== pyrD Dihydroorotate dehydrogenase (quinone) in Acinetobacter baumannii ==

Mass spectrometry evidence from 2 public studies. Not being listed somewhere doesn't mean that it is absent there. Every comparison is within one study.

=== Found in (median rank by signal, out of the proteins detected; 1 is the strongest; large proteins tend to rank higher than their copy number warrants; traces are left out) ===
cultured cells | rank 630 of 2000 (2 studies, 610 to 650)

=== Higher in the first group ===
surA skp degP triple knockout vs wild type — whole-cell lysates of Acinetobacter baumannii AB5075 grown in LB — 1.5× (n=3)

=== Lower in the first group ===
xanthocillin X-resistant mutants vs wild type — Acinetobacter baumannii ATCC 19606 cells — 1.7× (n=4)